== Mouse RAW 264.7 macrophage proteins captured by cap1 versus 5′-hydroxyl single-stranded RNA ==

Lysates of RAW 264.7 mouse macrophages were incubated with a short synthetic single-stranded RNA carrying an m7G cap1, in which the first nucleotide is 2′-O-methylated as on host mRNAs, and bound proteins were compared with those retained by the same RNA with a 5′ hydroxyl. Cap1 is a 'self' mark that helps host and some viral mRNAs evade IFIT-mediated recognition.

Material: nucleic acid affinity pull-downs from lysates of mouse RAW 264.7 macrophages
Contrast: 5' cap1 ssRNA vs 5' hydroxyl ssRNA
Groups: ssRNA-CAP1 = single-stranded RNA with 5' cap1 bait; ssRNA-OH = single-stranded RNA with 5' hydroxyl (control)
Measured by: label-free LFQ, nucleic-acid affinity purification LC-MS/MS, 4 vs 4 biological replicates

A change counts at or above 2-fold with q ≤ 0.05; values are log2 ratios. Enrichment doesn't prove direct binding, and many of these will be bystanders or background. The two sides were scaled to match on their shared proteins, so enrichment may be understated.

Of 448 proteins tested, 109 were enriched.

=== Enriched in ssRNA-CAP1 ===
symbol	name	log2_ratio	replicates_agreeing
Ncbp1	Nuclear cap-binding protein subunit 1	+16.3	4/4
Ddx20	Probable ATP-dependent RNA helicase DDX20	+14.1	4/4
Cmtr1	Cap-specific mRNA (nucleoside-2'-O-)-methyltransferase 1	+13.2	4/4
Dhx15	ATP-dependent RNA helicase DHX15	+12.2	4/4
Srrt	Serrate RNA effector molecule homolog	+12.1	4/4
Gemin5	Gem-associated protein 5	+12.0	4/4
Eif4g1	Eukaryotic translation initiation factor 4 gamma 1	+11.4	4/4
Smn1	Survival motor neuron protein	+11.2	4/4
Strap	Serine-threonine kinase receptor-associated protein	+10.9	4/4
Gemin4	Gem (Nuclear organelle) associated protein 4	+9.8	4/4
Eif4e	Eukaryotic translation initiation factor 4E	+9.4	4/4
Snrpd1	Small nuclear ribonucleoprotein Sm D1	+8.7	4/4
Snrpg	Small nuclear ribonucleoprotein G	+8.2	4/4
Xrn2	5'-3' exoribonuclease 2	+7.6	4/4
Hnrnpa2b1	Heterogeneous nuclear ribonucleoproteins A2/B1	+7.4	4/4
Ncbp3	Nuclear cap-binding protein subunit 3	+7.3	4/4
Snrpd2	Small nuclear ribonucleoprotein Sm D2	+7.1	4/4
Snrpd3	Small nuclear ribonucleoprotein Sm D3	+6.8	4/4
Prmt5	Protein arginine N-methyltransferase 5	+6.7	4/4
Cmtr2	Cap-specific mRNA (nucleoside-2'-O-)-methyltransferase 2	+6.1	4/4
Snrpf	Small nuclear ribonucleoprotein F	+5.9	4/4
H2az2/H2az1	Histone H2A.V	+5.0	4/4
Eif3j1/Eif3j2	Eukaryotic translation initiation factor 3 subunit J-A	+4.7	4/4
Eif3g	Eukaryotic translation initiation factor 3 subunit G	+4.6	4/4
Eif3f	Eukaryotic translation initiation factor 3 subunit F	+4.5	4/4
Hist1h2af/H2ac15/H2aj/…	Histone H2A type 1-F	+4.4	4/4
Lmna	Prelamin-A/C	+4.1	4/4
Eif3l	Eukaryotic translation initiation factor 3 subunit L	+4.0	4/4
Pabpc1	Polyadenylate-binding protein 1	+3.9	4/4
Eif3d	Eukaryotic translation initiation factor 3 subunit D	+3.9	4/4
Xrn1	5'-3' exoribonuclease 1	+3.9	4/4
Eif3h	Eukaryotic translation initiation factor 3 subunit H	+3.5	4/4
Hnrnpc	Heterogeneous nuclear ribonucleoproteins C1/C2	+3.5	4/4
H1-2	Histone H1.2	+3.1	4/4
H1-0	Histone H1.0	+3.0	4/4
Gm6793	Heterogeneous nuclear ribonucleoprotein A3	+3.0	4/4
Eif4a1	Eukaryotic initiation factor 4A-I	+3.0	4/4
Txn	Thioredoxin	+2.9	4/4
Snrpa1	U2 small nuclear ribonucleoprotein A'	+2.9	4/4
Rack1	Small ribosomal subunit protein RACK1	+2.8	4/4
Hnrnpa0	Heterogeneous nuclear ribonucleoprotein A0	+2.8	4/4
H1-5	Histone H1.5	+2.8	4/4
Hnrnpa1	Heterogeneous nuclear ribonucleoprotein A1	+2.7	4/4
Cdkn2aip	CDKN2A-interacting protein	+2.6	4/4
Eif3b	Eukaryotic translation initiation factor 3 subunit B	+2.5	4/4
H1-4	Histone H1.4	+2.5	4/4
Eif3a	Eukaryotic translation initiation factor 3 subunit A	+2.4	4/4
Rbmxl1	RNA binding motif protein, X-linked-like-1	+2.4	4/4
Eif3c	Eukaryotic translation initiation factor 3 subunit C	+2.3	4/4
Eif3m	Eukaryotic translation initiation factor 3 subunit M	+2.2	4/4
Eif3i	Eukaryotic translation initiation factor 3 subunit I	+2.2	4/4
H3c2	Histone H3.2	+2.2	4/4
H4c1	Histone H4	+2.2	4/4
Cdkn2aipnl	CDKN2AIP N-terminal-like protein	+2.1	4/4
Hnrnpl	Heterogeneous nuclear ribonucleoprotein L	+2.1	4/4
Banf1	Barrier-to-autointegration factor	+2.0	4/4
Ncl	Nucleolin	+2.0	4/4
Elavl1	ELAV-like protein 1	+1.9	4/4
Hnrnpd	Heterogeneous nuclear ribonucleoprotein D0	+1.9	4/4
Srsf7	Serine/arginine-rich splicing factor 7	+1.8	4/4
Msi2	RNA-binding protein Musashi homolog 2	+1.8	4/4
Eif3e	Eukaryotic translation initiation factor 3 subunit E	+1.8	4/4
Hnrnpk	Heterogeneous nuclear ribonucleoprotein K	+1.7	4/4
H2bc4/H2bc7/H2bc9/…	Histone H2B type 1-C/E/G	+1.7	4/4
Ybx1	Y-box-binding protein 1	+1.7	4/4
Ddx5	Probable ATP-dependent RNA helicase DDX5	+1.6	4/4
Fus	RNA-binding protein FUS	+1.6	4/4
Rpl31	Large ribosomal subunit protein eL31	+1.6	4/4
Rps15	Small ribosomal subunit protein uS19	+1.4	2/2
Srsf3	Serine/arginine-rich splicing factor 3	+1.4	4/4
Rps13	Small ribosomal subunit protein uS15	+1.4	4/4
Rpl8	Large ribosomal subunit protein uL2	+1.3	4/4
Cct3	T-complex protein 1 subunit gamma	+1.3	3/3
Hnrnpu	Heterogeneous nuclear ribonucleoprotein U	+1.3	4/4
Rps2	Small ribosomal subunit protein uS5	+1.3	4/4
Rpl23a	Large ribosomal subunit protein uL23	+1.3	4/4
Rps9	Small ribosomal subunit protein uS4	+1.2	4/4
Rpsa	Small ribosomal subunit protein uS2	+1.1	4/4
Rps8	Small ribosomal subunit protein eS8	+1.0	4/4
Rps20	Small ribosomal subunit protein uS10	+1.0	4/4

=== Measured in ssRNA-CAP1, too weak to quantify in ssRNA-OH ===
symbol	name	replicates_detected
Rnmt	mRNA cap guanine-N(7) methyltransferase	4/4
Nelfe	Negative elongation factor E	4/4
Ncbp2	Nuclear cap-binding protein subunit 2	4/4
Nelfcd	Negative elongation factor D	4/4
Gemin2	Gem-associated protein 2	4/4
Ifit3	Interferon-induced protein with tetratricopeptide repeats 3	4/4
Gemin6	Gem-associated protein 6	4/4
Ifit2	Interferon-induced protein with tetratricopeptide repeats 2	4/4
Ramac	RNA guanine-N7 methyltransferase activating subunit	4/4
Gemin8	Gem-associated protein 8	4/4
Kpna3	Importin subunit alpha-4	4/4
Kpna2	Importin subunit alpha-1	4/4
Wdr77	Methylosome protein WDR77	4/4
Eif4ebp1	Eukaryotic translation initiation factor 4E-binding protein 1	4/4
Gemin7	Gem-associated protein 7	4/4
H1-1	Histone H1.1	4/4
Snrpe	Small nuclear ribonucleoprotein E	4/4
Eif4ebp2	Eukaryotic translation initiation factor 4E-binding protein 2	4/4
Larp1	La-related protein 1	4/4
Plekha2	Pleckstrin homology domain-containing family A member 2	4/4
Alyref/Alyref2	THO complex subunit 4	4/4
Tra2b	Transformer-2 protein homolog beta	4/4
Srsf1	Serine/arginine-rich splicing factor 1	4/4
Rcc2	Protein RCC2	4/4
Parn	Poly(A)-specific ribonuclease PARN	4/4
Aldh3a2	Aldehyde dehydrogenase family 3 member A2	4/4
Lmnb1	Lamin-B1	4/4
Snrpc	U1 small nuclear ribonucleoprotein C	4/4
Matr3	Matrin-3	4/4

The cap-binding complex, eIF4E, eIF4G1 and eIF3 subunits, the cap methyltransferases (including RNMT with its activator RAMAC), and the SMN–Gemin complex are the main enriched groups. Some histones and lamin A/C are also enriched, likely nonspecific nuclear carry-over.